## TG 22:5_34:2

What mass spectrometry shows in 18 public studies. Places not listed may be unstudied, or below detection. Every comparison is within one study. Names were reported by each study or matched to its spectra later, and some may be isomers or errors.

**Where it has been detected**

• blood plasma (Homo sapiens) | 4 studies
• liver (Mus musculus) | 2 studies
• blood plasma (Mus musculus) | 2 studies
• blood serum (Homo sapiens) | 1 study
• umbilical cord blood plasma (Homo sapiens) | 1 study
• MCF-7 cells (Homo sapiens) | 1 study
• feces (Homo sapiens) | 1 study
• A549 cells (Homo sapiens) | 1 study
• T3M4 cells (Homo sapiens) | 1 study
• bone marrow-derived macrophages (Mus musculus) | 1 study
• liver tumor (Mus musculus) | 1 study
• white adipose tissue (Myotis lucifugus) | 1 study
• liver (Rattus norvegicus) | 1 study

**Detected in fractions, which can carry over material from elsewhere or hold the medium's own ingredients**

• SH-SY5Y cells, endolysosomes (Homo sapiens) | 1 study

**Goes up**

• human A549 lung cancer cells with doxycycline-inducible NRF2 shRNA and rescue construct; doxycycline vs no doxycycline, luciferase construct: 1.7× (n=4)
• plasma of mice bearing WM3000 human melanoma xenografts; long-chain triglyceride ketogenic diet vs control diet: 1.7× (n=12)
• plasma of mice bearing WM3000 human melanoma xenografts; LCT-MCT ketogenic diet vs control diet: 2.3× (n=12)
• bone marrow-derived macrophages from male C57BL/6J mice; acetylated LDL preload vs untreated: 32× (n=4)
• bone marrow-derived macrophages from male C57BL/6J mice; TLR3 ligand (48 h) vs untreated: 17× (n=4)
• bone marrow-derived macrophages from male C57BL/6J mice; TLR4 ligand (48 h) vs untreated: 23× (n=4)
• bone marrow-derived macrophages from male C57BL/6J mice; TLR2 ligand (48 h) vs no ligand, both preloaded with acetylated LDL: 1.6× (n=4); this study has 4 more such comparisons
• bone marrow-derived macrophages from C57BL/6J mice, IFNAR knockout; interferon-gamma vs untreated, in IFNAR knockout cells: 1.7× (n=4)
• bone marrow-derived macrophages from C57BL/6J mice, IFNAR knockout; TLR4 ligand plus interferon-gamma vs untreated, in IFNAR knockout cells: 33× (n=4)
• liver of adult male C57BL/6N mice; high fat diet vs control diet, both PBS injected: 6.8× (n=4)
• human MCF-7 breast cancer cells; giredestrant (7 days) vs DMSO: 2.1× (n=4)
• human MCF-7 breast cancer cells; giredestrant (1 nM, 7 days) vs DMSO: 2.1× (n=4)
• human MCF-7 breast cancer cells; giredestrant plus palbociclib (7 days) vs DMSO: 4.8× (n=4)
• human T-47D breast cancer cells; giredestrant (1 nM, 7 days) vs DMSO: 1.7× (n=4)
• human T-47D breast cancer cells; palbociclib (200 nM, 7 days) vs DMSO: 1.5× (n=4)
• human T-47D breast cancer cells; giredestrant plus palbociclib (7 days) vs DMSO: 1.5× (n=4)

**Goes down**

• plasma of mice bearing WM47 human melanoma xenografts; LCT-MCT ketogenic diet vs control diet: 1.8× (n=7)
• liver of adult male mice; chronic 10% CCl4 vs olive oil control: 1.9× (n=6)